Title: Rattus norvegicus Caspase-1 (Casp1)

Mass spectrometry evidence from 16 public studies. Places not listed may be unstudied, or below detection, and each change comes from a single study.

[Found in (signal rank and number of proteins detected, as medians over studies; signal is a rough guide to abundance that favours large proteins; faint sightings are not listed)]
NR8383 cells	rank 810 of 3700 (2 studies, 750 to 880)
colon	rank 620 of 1800 (1 study)
spleen	rank 790 of 2600 (1 study)
NR8383 macrophages	rank 880 of 1300 (1 study)
lung	rank 2300 of 5100 (3 studies, 1200 to 2400)
thymus	rank 2100 of 3800 (1 study)
neurointermediate lobe of pituitary	rank 4300 of 7800 (1 study)
kidney	rank 4400 of 7600 (2 studies, 4200 to 4600)
spinal cord	rank 4300 of 7100 (1 study)

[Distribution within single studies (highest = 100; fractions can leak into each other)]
spleen 100, lung 50, liver 12, kidney 8, down to testis 7

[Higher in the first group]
NHE6 knockout vs wild type — hippocampus of 8.5-month-old male rats — 1.4-fold (n=7)

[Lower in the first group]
angiotumoroid (tumor cells plus microvascular fragments) vs microvascular fragment spheroid — angiotumoroids of primary rat breast tumor cells co-cultured with adipose-derived microvascular fragments in low-attachment culture vs spheroids of rat adipose-derived microvascular fragments grown in low-attachment culture — 2.6-fold (n=4)
bile acid diet (1% w/w, 10 days) vs control diet — colonic epithelial cells isolated from male Wistar Munich rats — 1.5-fold (n=5)

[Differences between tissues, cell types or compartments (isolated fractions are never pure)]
defect callus with scaffold vs contralateral bone, diabetic rats, 21 days — femoral bone tissue of rats — 1.8-fold lower (n=4)
kidney vs lung — Rattus norvegicus — 5.1-fold lower (n=8, technical repeats)
lung vs kidney — Rattus norvegicus — 3.8-fold higher (n=4)
leg muscle vs kidney — Rattus norvegicus — 4.7-fold higher (n=4)